# Caenorhabditis elegans CELE_Y56A3A.19 – Acyl carrier protein

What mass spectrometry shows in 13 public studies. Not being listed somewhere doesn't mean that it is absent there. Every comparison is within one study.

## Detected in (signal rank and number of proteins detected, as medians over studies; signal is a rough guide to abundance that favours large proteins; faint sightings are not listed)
  intestine | rank 630 of 2100 (1 study)
  gonad | rank 730 of 2500 (1 study)
  whole organism | rank 980 of 4100 (2 studies, 920 to 1000)
  whole body | rank 1100 of 5100 (3 studies, 710 to 1200)
  young adult | rank 1300 of 4900 (1 study)
  dauer larva | rank 1200 of 3100 (1 study)
  whole animal | rank 1600 of 4100 (2 studies, 1100 to 2100)
  larva | rank 1600 of 3300 (1 study)

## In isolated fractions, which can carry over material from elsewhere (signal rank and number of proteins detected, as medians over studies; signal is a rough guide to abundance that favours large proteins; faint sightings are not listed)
  whole-animal lysate, soluble fraction | rank 960 of 4000 (1 study)

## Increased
  adult day 10 vs adult day 1 [single whole adult Caenorhabditis elegans worms]: 1.9× (n=10)
  adult day 5 vs adult day 1 [single whole adult Caenorhabditis elegans worms]: 2.1× (n=11)
  UV-B (60 mJ/cm2, 6 h) vs mock treatment [whole L1 larvae of Caenorhabditis elegans (wild type N2)]: 1.7× (n=5)
  UV-B (60 mJ/cm2, 6 h) vs mock treatment [whole L1 larvae of Caenorhabditis elegans lin-52(n771) mutants]: 1.7× (n=5)

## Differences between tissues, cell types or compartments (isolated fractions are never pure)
  gonad vs intestine, tissue pooled from five worms [Caenorhabditis elegans]: 1.8× lower (n=4)
  gonad vs intestine [Caenorhabditis elegans]: 2.1× lower (n=3)